THI1 (Thiamine thiazole synthase, chloroplastic), Citrus sinensis [O23787]

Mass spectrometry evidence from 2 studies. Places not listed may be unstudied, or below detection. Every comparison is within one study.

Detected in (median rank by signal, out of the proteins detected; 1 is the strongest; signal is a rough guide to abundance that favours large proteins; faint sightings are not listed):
  phloem sap (Citrus limon with Citrus sinensis); #780 of 2600 (1 study)
  leaf; #740 of 1300 (1 study)

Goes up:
  leaves of Carrizo citrange plants | high irradiance plus heat stress vs untreated control | 1.5× (n=3)